XP_020943018.1, dynactin subunit 1 isoform X11 in Sus scrofa

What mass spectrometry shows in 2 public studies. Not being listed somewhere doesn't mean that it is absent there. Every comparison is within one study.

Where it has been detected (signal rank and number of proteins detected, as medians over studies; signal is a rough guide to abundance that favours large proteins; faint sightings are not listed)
- heart — #750 of 1700 (1 study)
- skeletal muscle — #1000 of 2100 (1 study)
- skeletal muscle (thigh) — #1000 of 1700 (1 study)
- skeletal muscle (upper arm) — #990 of 1600 (1 study)